ZMO1945 (Phenazine biosynthesis protein PhzF family), Zymomonas mobilis

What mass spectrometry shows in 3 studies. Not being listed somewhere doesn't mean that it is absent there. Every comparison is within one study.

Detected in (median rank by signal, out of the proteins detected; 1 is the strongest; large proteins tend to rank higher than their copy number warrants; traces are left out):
  cultured cells	no. 910 of 1600 (1 study)

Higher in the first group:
  aerobic vs anaerobic growth, rich medium, growth phase, in Zymomonas mobilis ZM4 cells grown in rich medium with glucose: 2.9x (n=3)
  aerobic vs anaerobic growth, rich medium, stationary phase, in Zymomonas mobilis ZM4 cells grown in rich medium with glucose: 5.1x (n=3)
  25% hydrolysate vs minimal medium, in Zymomonas mobilis ZM4 cultures grown anaerobically: 1.6x (n=3)
  50% hydrolysate vs minimal medium, in Zymomonas mobilis ZM4 cultures grown anaerobically: 3x (n=3)
  100% hydrolysate vs minimal medium, in Zymomonas mobilis ZM4 cultures grown anaerobically: 12x (n=3)